**Bos taurus Methyltransferase like 27 (METTL27) [F1N1B0]**

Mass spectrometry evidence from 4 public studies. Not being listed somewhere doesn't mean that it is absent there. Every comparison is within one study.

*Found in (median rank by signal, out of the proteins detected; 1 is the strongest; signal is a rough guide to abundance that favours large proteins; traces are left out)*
sperm  #1200 of 2100 (2 studies, 830 to 1600)
submandibular gland  #1500 of 3100 (1 study)
kidney  #2400 of 5200 (1 study)